== BT_0186 (Thiol:disulfide interchange protein dsbD) in Bacteroides thetaiotaomicron ==

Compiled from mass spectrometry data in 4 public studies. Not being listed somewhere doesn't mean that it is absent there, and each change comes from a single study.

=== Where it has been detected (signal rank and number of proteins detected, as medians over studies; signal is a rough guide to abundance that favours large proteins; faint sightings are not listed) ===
cultured cells | #880 of 2000 (3 studies, 760 to 1100)
cultured cells (Bacteroides thetaiotaomicron with Agathobacter rectalis) | #1100 of 2000 (1 study)

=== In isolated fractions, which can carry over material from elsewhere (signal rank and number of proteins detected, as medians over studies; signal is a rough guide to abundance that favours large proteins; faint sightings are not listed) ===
cultured cells, membranes | #260 of 3200 (1 study)

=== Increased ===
BT1221 (G6PDH) deletion vs wild type [whole cells of Bacteroides thetaiotaomicron VPI-5482]: 2.8x (n=6)
rokA (glucokinase) deletion vs wild type [whole cells of Bacteroides thetaiotaomicron VPI-5482]: 2.5x (n=5)
rokA deletion in ppGpp0 background vs ppGpp0 alone [whole cells of Bacteroides thetaiotaomicron VPI-5482]: 1.8x (n=6)